Ald Fructose-bisphosphate aldolase, Drosophila melanogaster [C8VV14]

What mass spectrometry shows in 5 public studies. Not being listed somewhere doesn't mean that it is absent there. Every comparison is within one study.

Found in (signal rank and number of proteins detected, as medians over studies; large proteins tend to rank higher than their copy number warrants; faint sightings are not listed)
  trachea: #94 of 700 (1 study)
  male accessory gland: #150 of 1500 (1 study)
  midgut: #250 of 1400 (1 study)

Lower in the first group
  indirect flight muscles of adult Drosophila melanogaster | salm knockdown vs wild type | 17× (n=2)

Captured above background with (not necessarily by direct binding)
  NeutrAvidin pull-downs of biotinylated proteins from fat body of Drosophila melanogaster larvae 6 h after wing imaginal disc ablation | cytosolic V5-TurboID vs lacZ without TurboID | 49× (n=3)
  NeutrAvidin pull-downs of biotinylated proteins from fat body of Drosophila melanogaster larvae 0 h after wing imaginal disc ablation | Golgi Mgat2-TurboID vs lacZ without TurboID | 2.2× (n=3)
  NeutrAvidin pull-downs of biotinylated proteins from fat body of Drosophila melanogaster larvae 0 h after wing imaginal disc ablation | cytosolic V5-TurboID vs lacZ without TurboID | 45× (n=3)
  NeutrAvidin pull-downs of biotinylated proteins from fat body of non-ablated Drosophila melanogaster larvae, sampled at the 0 h time point | Golgi Mgat2-TurboID vs lacZ without TurboID | 2.9× (n=3); this study has 2 more such comparisons

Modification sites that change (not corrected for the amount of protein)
  K156 SUMOylation (diGly remnant on lysine) (C8VV14): ovaries of adult Drosophila melanogaster, Ni-affinity purified and K-GG enriched | 6xHis-SUMO-TR pull-down vs wild-type control pull-down | quantified only in His-SUMO (n=3)